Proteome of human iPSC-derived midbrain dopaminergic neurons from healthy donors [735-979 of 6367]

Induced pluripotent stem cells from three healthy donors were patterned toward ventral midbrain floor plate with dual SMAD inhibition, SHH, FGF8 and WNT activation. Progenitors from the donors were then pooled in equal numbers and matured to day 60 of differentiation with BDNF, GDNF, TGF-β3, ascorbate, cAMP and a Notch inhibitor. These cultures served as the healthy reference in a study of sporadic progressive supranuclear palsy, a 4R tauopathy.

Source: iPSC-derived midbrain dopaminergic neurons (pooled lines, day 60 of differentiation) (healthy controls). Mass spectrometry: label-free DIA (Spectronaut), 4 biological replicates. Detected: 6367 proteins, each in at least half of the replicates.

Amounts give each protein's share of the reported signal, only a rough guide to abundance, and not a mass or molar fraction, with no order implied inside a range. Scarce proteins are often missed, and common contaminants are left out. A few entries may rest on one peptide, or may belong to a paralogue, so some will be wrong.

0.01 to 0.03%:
Mth938 domain-containing protein (AAMDC) [Q9H7C9]; L-aminoadipate-semialdehyde dehydrogenase-phosphopantetheinyl transferase (AASDHPPT) [Q9NRN7]; Very long-chain specific acyl-CoA dehydrogenase, mitochondrial (ACADVL) [P49748]; Cytoplasmic aconitate hydratase (ACO1) [P21399]; Acyl-coenzyme A thioesterase 13 (ACOT13) [Q9NPJ3]; Low molecular weight phosphotyrosine protein phosphatase (ACP1) [P24666]; Lysosomal acid phosphatase (ACP2) [P11117]; Acylphosphatase-1 (ACYP1) [P07311]; Pituitary adenylate cyclase-activating polypeptide (ADCYAP1) [P18509]; Gamma-adducin (ADD3) [Q9UEY8]; Acylglycerol kinase, mitochondrial (AGK) [Q53H12]; Apoptosis-inducing factor 1, mitochondrial (AIFM1) [O95831]; Aminoacyl tRNA synthase complex-interacting multifunctional protein 1 (AIMP1) [Q12904]; Adenylate kinase 2, mitochondrial (AK2) [P54819]; GTP:AMP phosphotransferase AK3, mitochondrial (AK3) [Q9UIJ7]; Aflatoxin B1 aldehyde reductase member 2 (AKR7A2) [O43488]; Delta-1-pyrroline-5-carboxylate synthase (ALDH18A1) [P54886]; Succinate-semialdehyde dehydrogenase, mitochondrial (ALDH5A1) [P51649]; Alpha-aminoadipic semialdehyde dehydrogenase (ALDH7A1) [P49419]; AP-2 complex subunit alpha-2 (AP2A2) [O94973].
AP-2 complex subunit sigma (AP2S1) [P53680]; Acylamino-acid-releasing enzyme (APEH) [P13798]; Amyloid-beta precursor protein (APP) [P05067]; ADP-ribosylation factor-like protein 8A (ARL8A) [Q96BM9]; ADP-ribosylation factor-like protein 8B (ARL8B) [Q9NVJ2]; Atlastin-1 (ATL1) [Q8WXF7]; Copper transport protein ATOX1 (ATOX1) [O00244]; Apoptosis regulator BAX (BAX) [Q07812]; Flavin reductase (NADPH) (BLVRB) [P30043]; Transcription factor BTF3 homolog 4 (BTF3L4) [Q96K17]; eIF5-mimic protein 2 (BZW1) [Q7L1Q6]; Cell adhesion molecule 1 (CADM1) [Q9BY67]; Calbindin (CALB1) [P05937]; Calpain-1 catalytic subunit (CAPN1) [P07384]; Calpain-2 catalytic subunit (CAPN2) [P17655]; Caprin-1 (CAPRIN1) [Q14444]; Cysteine--tRNA ligase, cytoplasmic (CARS1) [P49589]; Carbonyl reductase [NADPH] 1 (CBR1) [P16152]; Cell cycle and apoptosis regulator protein 2 (CCAR2) [Q8N163]; Protein CDV3 homolog (CDV3) [Q9UKY7].
Cell cycle exit and neuronal differentiation protein 1 (CEND1) [Q8N111]; Centrosomal protein of 290 kDa (CEP290) [O15078]; Calponin-2 (CNN2) [Q99439]; 2',3'-cyclic-nucleotide 3'-phosphodiesterase (CNP) [P09543]; Protein canopy homolog 2 (CNPY2) [Q9Y2B0]; CB1 cannabinoid receptor-interacting protein 1 (CNRIP1) [Q96F85]; Collagen alpha-1(XII) chain (COL12A1) [Q99715]; COP9 signalosome complex subunit 3 (COPS3) [Q9UNS2]; COP9 signalosome complex subunit 4 (COPS4) [Q9BT78]; Coronin-1B (CORO1B) [Q9BR76]; Cartilage-associated protein (CRTAP) [O75718]; Exportin-2 (CSE1L) [P55060]; Lysosomal protective protein (CTSA) [P10619]; Src substrate cortactin (CTTN) [Q14247]; Cytochrome c1, heme protein, mitochondrial (CYC1) [P08574]; CYFIP-related Rac1 interactor B (CYRIB) [Q9NUQ9]; Aspartate--tRNA ligase, cytoplasmic (DARS1) [P14868]; Dynactin subunit 3 (DCTN3) [O75935]; DNA damage-binding protein 1 (DDB1) [Q16531]; Aromatic-L-amino-acid decarboxylase (DDC) [P20711].
D-dopachrome decarboxylase (DDT) [P30046]; ATP-dependent RNA helicase DDX1 (DDX1) [Q92499]; Probable ATP-dependent RNA helicase DDX17 (DDX17) [Q92841]; 7-dehydrocholesterol reductase (DHCR7) [Q9UBM7]; Dehydrogenase/reductase SDR family member 7 (DHRS7) [Q9Y394]; ATP-dependent RNA helicase A (DHX9) [Q08211]; Dihydrolipoyllysine-residue acetyltransferase component of pyruvate dehydrogenase complex, mitochondrial (DLAT) [P10515]; Dynein axonemal heavy chain 8 (DNAH8) [Q96JB1]; DnaJ homolog subfamily A member 1 (DNAJA1) [P31689]; DnaJ homolog subfamily A member 2 (DNAJA2) [O60884]; DnaJ homolog subfamily B member 11 (DNAJB11) [Q9UBS4]; Dynamin-1 (DNM1) [Q05193]; Dipeptidyl peptidase 3 (DPP3) [Q9NY33]; Enoyl-CoA delta isomerase 1, mitochondrial (ECI1) [P42126]; Eukaryotic translation elongation factor 1 epsilon-1 (EEF1E1) [O43324]; Eukaryotic translation initiation factor 2 subunit 1 (EIF2S1) [P05198]; Eukaryotic translation initiation factor 3 subunit B (EIF3B) [P55884]; Eukaryotic translation initiation factor 3 subunit J (EIF3J) [O75822]; Eukaryotic translation initiation factor 6 (EIF6) [P56537]; Elongin-C (ELOC) [Q15369].
Enolase-phosphatase E1 (ENOPH1) [Q9UHY7]; Epoxide hydrolase 1 (EPHX1) [P07099]; Endoplasmic reticulum-Golgi intermediate compartment protein 1 (ERGIC1) [Q969X5]; RNA-binding protein EWS (EWSR1) [Q01844]; Acyl-CoA 6-desaturase (FADS2) [O95864]; Oxaloacetate tautomerase FAHD1, mitochondrial (FAHD1) [Q6P587]; Fibulin-1 (FBLN1) [P23142]; Squalene synthase (FDFT1) [P37268]; Fermitin family homolog 2 (FERMT2) [Q96AC1]; Mitochondrial fission 1 protein (FIS1) [Q9Y3D6]; Filamin-B (FLNB) [O75369]; Ferritin heavy chain (FTH1) [P02794]; RNA-binding protein FUS (FUS) [P35637]; Gamma-aminobutyric acid receptor-associated protein-like 2 (GABARAPL2) [P60520]; Ganglioside-induced differentiation-associated protein 1 (GDAP1) [Q8TB36]; Glial fibrillary acidic protein (GFAP) [P14136]; Golgi apparatus protein 1 (GLG1) [Q92896]; Glutamate dehydrogenase 1, mitochondrial (GLUD1) [P00367]; Guanine nucleotide-binding protein G(q) subunit alpha (GNAQ) [P50148]; Guanine nucleotide-binding protein G(s) subunit alpha isoforms XLas (GNAS) [Q5JWF2].
Guanine nucleotide-binding protein G(I)/G(S)/G(O) subunit gamma-12 (GNG12) [Q9UBI6]; Glucosamine-6-phosphate deaminase 1 (GNPDA1) [P46926]; Transmembrane glycoprotein NMB (GPNMB) [Q14956]; COP9 signalosome complex subunit 1 (GPS1) [Q13098]; GRAM domain-containing protein 4 (GRAMD4) [Q6IC98]; Glutathione S-transferase Mu 2 (GSTM2) [P28161]; Very-long-chain (3R)-3-hydroxyacyl-CoA dehydratase 3 (HACD3) [Q9P035]; Hydroxyacylglutathione hydrolase, mitochondrial (HAGH) [Q16775]; Histidine--tRNA ligase, cytoplasmic (HARS1) [P12081]; Vigilin (HDLBP) [Q00341]; HIG1 domain family member 1A, mitochondrial (HIGD1A) [Q9Y241]; Signal peptide peptidase (HM13) [Q8TCT9]; High mobility group protein B2 (HMGB2) [P26583]; Heterogeneous nuclear ribonucleoprotein A0 (HNRNPA0) [Q13151]; Heterogeneous nuclear ribonucleoprotein F (HNRNPF) [P52597]; Heterogeneous nuclear ribonucleoprotein L (HNRNPL) [P14866]; Heterogeneous nuclear ribonucleoprotein R (HNRNPR) [O43390]; Heterogeneous nuclear ribonucleoprotein U-like protein 2 (HNRNPUL2) [Q1KMD3]; Isoleucine--tRNA ligase, cytoplasmic (IARS1) [P41252]; Isocitrate dehydrogenase [NAD] subunit alpha, mitochondrial (IDH3A) [P50213].
Interleukin enhancer-binding factor 2 (ILF2) [Q12905]; Importin-5 (IPO5) [O00410]; Lysine--tRNA ligase (KARS1) [Q15046]; Kinesin-1 heavy chain (KIF5B) [P33176]; Importin subunit beta-1 (KPNB1) [Q14974]; Cytosol aminopeptidase (LAP3) [P28838]; Mitochondrial proton/calcium exchanger protein (LETM1) [O95202]; Endothelial lipase (LIPG) [Q9Y5X9]; Leucine-rich PPR motif-containing protein, mitochondrial (LRPPRC) [P42704]; Latexin (LXN) [Q9BS40]; Lysosomal alpha-mannosidase (MAN2B1) [O00754]; Microtubule-associated protein 1A (MAP1A) [P78559]; Microtubule-associated protein 1 light chain 3 alpha (MAP1LC3A) [Q9H492]; Microtubule-associated protein 1 light chain 3 beta 2 (MAP1LC3B2/MAP1LC3B) [A6NCE7]; Microtubule-associated protein RP/EB family member 2 (MAPRE2) [Q15555]; Matrilin-4 (MATN4) [O95460]; Mesoderm-specific transcript homolog protein (MEST) [Q5EB52]; Matrix Gla protein (MGP) [P08493]; 72 kDa type IV collagenase (MMP2) [P08253]; Cytochrome c oxidase subunit 2 (MT-CO2) [P00403].
Microtubule cross-linking factor 3 (MTCL3) [Q5TF21]; Diphosphomevalonate decarboxylase (MVD) [P53602]; Neurochondrin (NCDN) [Q9UBB6]; Neudesin (NENF) [Q9UMX5]; Protein NipSnap homolog 2 (NIPSNAP2) [O75323]; NAD(P) transhydrogenase, mitochondrial (NNT) [Q13423]; Nucleobindin-2 (NUCB2) [P80303]; Protein O-GlcNAcase (OGA) [O60502]; Dynamin-like GTPase OPA1, mitochondrial (OPA1) [O60313]; Prolyl 4-hydroxylase subunit alpha-2 (P4HA2) [O15460]; Bifunctional phosphoribosylaminoimidazole carboxylase/phosphoribosylaminoimidazole succinocarboxamide synthetase (PAICS) [P22234]; Serine/threonine-protein kinase PAK 2 (PAK2) [Q13177]; Protein-L-isoaspartate(D-aspartate) O-methyltransferase (PCMT1) [P22061]; ProSAAS (PCSK1N) [Q9UHG2]; ATP-dependent 6-phosphofructokinase, liver type (PFKL) [P17858]; Phosphoacetylglucosamine mutase (PGM3) [O95394]; Membrane-associated progesterone receptor component 2 (PGRMC2) [O15173]; 14 kDa phosphohistidine phosphatase (PHPT1) [Q9NRX4]; cAMP-dependent protein kinase inhibitor alpha (PKIA) [P61925]; Plastin-3 (PLS3) [P13797].
Inorganic pyrophosphatase 2, mitochondrial (PPA2) [Q9H2U2]; Peptidyl-prolyl cis-trans isomerase-like 1 (PPIL1) [Q9Y3C6]; Protein phosphatase 3 catalytic subunit alpha (PPP3CA) [Q08209]; cAMP-dependent protein kinase type II-beta regulatory subunit (PRKAR2B) [P31323]; Pre-mRNA-processing factor 19 (PRPF19) [Q9UMS4]; Ribose-phosphate pyrophosphokinase 1 (PRPS1) [P60891]; Proteasome subunit beta type-2 (PSMB2) [P49721]; Proteasome subunit beta type-3 (PSMB3) [P49720]; Proteasome subunit beta type-4 (PSMB4) [P28070]; 26S proteasome regulatory subunit 4 (PSMC1) [P62191]; 26S proteasome regulatory subunit 6A (PSMC3) [P17980]; 26S proteasome regulatory subunit 6B (PSMC4) [P43686]; 26S proteasome non-ATPase regulatory subunit 1 (PSMD1) [Q99460]; 26S proteasome non-ATPase regulatory subunit 12 (PSMD12) [O00232]; 26S proteasome non-ATPase regulatory subunit 13 (PSMD13) [Q9UNM6]; 26S proteasome non-ATPase regulatory subunit 14 (PSMD14) [O00487]; 26S proteasome non-ATPase regulatory subunit 3 (PSMD3) [O43242]; 26S proteasome non-ATPase regulatory subunit 7 (PSMD7) [P51665]; 26S proteasome non-ATPase regulatory subunit 8 (PSMD8) [P48556]; Proteasome activator complex subunit 2 (PSME2) [Q9UL46].
Serine/threonine-protein phosphatase 2A activator (PTPA) [Q15257]; Ras-related protein Rab-1B (RAB1B) [Q9H0U4]; Ras-related protein Rab-6B (RAB6B) [Q9NRW1]; Ras-related C3 botulinum toxin substrate 1 (RAC1) [P63000]; Rap1 GTPase-GDP dissociation stimulator 1 (RAP1GDS1) [P52306]; E3 ubiquitin-protein ligase RBX1 (RBX1) [P62877]; Large ribosomal subunit protein eL13 (RPL13) [P26373]; Large ribosomal subunit protein eL14 (RPL14) [P50914]; Large ribosomal subunit protein uL22 (RPL17) [P18621]; Large ribosomal subunit protein eL20 (RPL18A) [Q02543]; Large ribosomal subunit protein eL21 (RPL21) [P46778]; Large ribosomal subunit protein uL15 (RPL27A) [P46776]; Large ribosomal subunit protein eL28 (RPL28) [P46779]; Large ribosomal subunit protein uL3 (RPL3) [P39023]; Large ribosomal subunit protein eL34 (RPL34) [P49207]; Large ribosomal subunit protein eL33 (RPL35A) [P18077]; Large ribosomal subunit protein uL18 (RPL5) [P46777]; Large ribosomal subunit protein eL6 (RPL6) [Q02878]; Large ribosomal subunit protein eL8 (RPL7A) [P62424]; Small ribosomal subunit protein eS10 (RPS10) [P46783].
Ribosome-binding protein 1 (RRBP1) [Q9P2E9]; RuvB-like 1 (RUVBL1) [Q9Y265]; Small COPII coat GTPase SAR1A (SAR1A) [Q9NR31]; Secretogranin-3 (SCG3) [Q8WXD2]; Succinate dehydrogenase [ubiquinone] iron-sulfur subunit, mitochondrial (SDHB) [P21912]; Vesicle-trafficking protein SEC22b (SEC22B) [O75396]; Protein transport protein Sec24D (SEC24D) [O94855]; Protein transport protein Sec61 subunit beta (SEC61B) [P60468]; Septin-6 (SEPTIN6) [Q14141]; Septin-9 (SEPTIN9) [Q9UHD8]; Serpin B6 (SERPINB6) [P35237]; Endophilin-A2 (SH3GL1) [Q99961]; Serine hydroxymethyltransferase, mitochondrial (SHMT2) [P34897]; Shootin-1 (SHTN1) [A0MZ66]; Tricarboxylate transport protein, mitochondrial (SLC25A1) [P53007]; Mitochondrial 2-oxoglutarate/malate carrier protein (SLC25A11) [Q02978]; Mitochondrial adenyl nucleotide antiporter SLC25A24 (SLC25A24) [Q6NUK1]; Stromal membrane-associated protein 1 (SMAP1) [Q8IYB5]; Serine/arginine-rich splicing factor 1 (SRSF1) [Q07955]; Serine/arginine-rich splicing factor 7 (SRSF7) [Q16629].
Translocon-associated protein subunit alpha (SSR1) [P43307]; Signal transducing adapter molecule 1 (STAM) [Q92783]; Serine/threonine-protein kinase 38 (STK38) [Q15208]; Serine-threonine kinase receptor-associated protein (STRAP) [Q9Y3F4]; Dolichyl-diphosphooligosaccharide--protein glycosyltransferase subunit STT3A (STT3A) [P46977]; Syntaxin-1B (STX1B) [P61266]; Inactive C-alpha-formylglycine-generating enzyme 2 (SUMF2) [Q8NBJ7]; Surfeit locus protein 4 (SURF4) [O15260]; Synaptogyrin-1 (SYNGR1) [O43759]; Transmembrane 9 superfamily member 2 (TM9SF2) [Q99805]; Transmembrane emp24 domain-containing protein 7 (TMED7) [Q9Y3B3]; Transportin-1 (TNPO1) [Q92973]; Thiosulfate:glutathione sulfurtransferase (TSTD1) [Q8NFU3]; Thioredoxin domain-containing protein 12 (TXNDC12) [O95881]; Ubiquitin-conjugating enzyme E2 L3 (UBE2L3) [P68036]; Ubiquitin-conjugating enzyme E2 variant 1 (UBE2V1) [Q13404]; Ubiquilin-2 (UBQLN2) [Q9UHD9]; Ubiquitin recognition factor in ER-associated degradation protein 1 (UFD1) [Q92890]; UDP-glucose:glycoprotein glucosyltransferase 1 (UGGT1) [Q9NYU2]; UTP--glucose-1-phosphate uridylyltransferase (UGP2) [Q16851].
Cytochrome b-c1 complex subunit 2, mitochondrial (UQCRC2) [P22695]; Vacuolar protein-sorting-associated protein 25 (VPS25) [Q9BRG1]; Vacuolar protein sorting-associated protein 26A (VPS26A) [O75436]; Vacuolar protein sorting-associated protein 29 (VPS29) [Q9UBQ0]; Synaptobrevin homolog YKT6 (YKT6) [O15498].